Protein unc-45 homolog B (UNC45B) in Gallus gallus

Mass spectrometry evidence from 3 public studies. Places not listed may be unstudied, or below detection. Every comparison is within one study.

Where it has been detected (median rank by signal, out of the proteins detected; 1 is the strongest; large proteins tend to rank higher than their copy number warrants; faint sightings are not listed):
  breast muscle  rank 450 of 1300 (1 study)
  skeletal muscle  rank 420 of 1000 (1 study)
  chondrogenic micromass culture  rank 3500 of 5900 (1 study)

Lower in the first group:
  day 15 vs day 1 of chondrogenic culture, in chondrogenic micromass cultures from chicken embryonic limb bud chondroprogenitor cells: quantified only in Day 1 (n=3)